## I79_017672 (Solute carrier family 25 member 3) in Cricetulus griseus

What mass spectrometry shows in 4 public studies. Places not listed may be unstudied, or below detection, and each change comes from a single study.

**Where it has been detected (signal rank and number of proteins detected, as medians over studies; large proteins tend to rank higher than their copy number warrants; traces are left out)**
- CHO-K1GS cells — #74 of 4700 (1 study)
- CHO-K1 cells — #240 of 4400 (3 studies, 88 to 480)

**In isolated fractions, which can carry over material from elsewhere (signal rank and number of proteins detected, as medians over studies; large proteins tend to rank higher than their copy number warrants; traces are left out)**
- CHO cells, subcellular fractions pooled — #460 of 4600 (1 study)